Title: Glucagon-like peptide 1 receptor (Glp1r), Mus musculus

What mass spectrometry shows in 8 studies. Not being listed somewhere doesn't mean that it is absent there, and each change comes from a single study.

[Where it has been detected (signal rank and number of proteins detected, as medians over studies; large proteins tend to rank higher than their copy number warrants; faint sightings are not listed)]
- pancreatic islets [no. 2100 of 7200 (4 studies, 1400 to 3200)]
- MIN6 cells [no. 4800 of 8300 (1 study)]

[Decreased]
- DSS colitis day 80 vs healthy [decellularized extracellular matrix of colon from mice]: 2.3× (n=5)
- cerulein-induced acute pancreatitis vs sham [pancreas of mice]: 1.6× (n=6)
- beta-cell Vps41 knockout vs floxed control [pancreatic islets of female mice]: 3.5× (n=3)

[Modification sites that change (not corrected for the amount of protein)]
- S432 phosphorylation (O35659): norepinephrine (30 min) vs untreated [isolated pancreatic islets of mice]: 1.7× lower (n=3)